**CG31063 – Uridine diphosphate glucose pyrophosphatase NUDT14 in Drosophila melanogaster**

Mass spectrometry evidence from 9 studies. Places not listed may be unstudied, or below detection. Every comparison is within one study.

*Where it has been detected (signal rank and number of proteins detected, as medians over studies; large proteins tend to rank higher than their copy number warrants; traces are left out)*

- head: no. 900 of 5100 (2 studies, 860 to 940)
- midgut: no. 650 of 2400 (1 study)
- prepupa: no. 1100 of 6900 (1 study)
- whole body: no. 940 of 4300 (2 studies, 840 to 1000)
- larva: no. 1100 of 5100 (2 studies, 520 to 1700)
- testis: no. 1400 of 5700 (1 study)
- embryo: no. 1000 of 1600 (1 study)

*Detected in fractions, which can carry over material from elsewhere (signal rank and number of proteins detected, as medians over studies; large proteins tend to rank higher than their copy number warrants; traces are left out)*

- L2-4 cells, cytoplasm: no. 530 of 3300 (1 study)
- L2-4 cells, membranes: no. 980 of 3900 (1 study)